Title: mhpR (DNA-binding transcriptional activator MhpR), Escherichia coli

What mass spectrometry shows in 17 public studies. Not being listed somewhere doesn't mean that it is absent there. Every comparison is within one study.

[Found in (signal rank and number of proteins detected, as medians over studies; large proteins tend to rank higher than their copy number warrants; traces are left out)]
  cultured cells: rank 1300 of 2400 (10 studies, middle half 880 to 1500)
  biofilm: rank 1400 of 2400 (1 study)
  cultured cells (Escherichia coli with Escherichia virus T7): rank 1900 of 2700 (1 study)

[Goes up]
  Escherichia coli BW25113 cultures; ssrA deletion vs wild type, mid-log in LB: 2-fold (n=3)
  Escherichia coli W3110 Δrha cells carrying a rhamnose-inducible expression vector, grown in LB; periplasmic hGH production (PhoA signal peptide) vs empty vector: quantified only in PhoA-hGH (n=3)
  Escherichia coli K-12 MG1655 cultures; 5x rnpA49 amplification vs rnpA49 parent, both at 40 C: 1.5-fold (n=2)

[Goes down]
  Escherichia coli K-12 cells; valine added vs no addition, editing-deficient IleRS: quantified only in ed blank (n=4)
  Escherichia coli K-12 cells; norvaline added vs no addition, editing-deficient IleRS: quantified only in ed blank (n=4)
  Escherichia coli K-12 MG1655 cultures; lon E240K suppressor vs rnpA49 parent, both at 30 C: 2.9-fold (n=2)
  Escherichia coli K-12 MG1655 cultures; lon E240K suppressor vs rnpA49 parent, both at 40 C: 2.3-fold (n=2)

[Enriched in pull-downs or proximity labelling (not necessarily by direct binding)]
  soluble lysate of Escherichia coli on Ni-NTA columns; Resc4 pull-down vs column without bait: quantified only in Resc4 bait (n=2)